A0A287V521, Uncharacterized protein in Hordeum vulgare

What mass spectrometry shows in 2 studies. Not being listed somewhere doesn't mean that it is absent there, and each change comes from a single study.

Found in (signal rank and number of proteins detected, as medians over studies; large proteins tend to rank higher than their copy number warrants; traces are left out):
- shoot [#390 of 1800 (1 study)]
- root [#480 of 1900 (1 study)]
- root tip [#1100 of 3900 (1 study)]

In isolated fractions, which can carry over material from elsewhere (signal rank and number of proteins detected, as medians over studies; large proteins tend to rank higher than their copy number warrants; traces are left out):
- root tip, chromosome-depleted fraction [#1200 of 4200 (1 study)]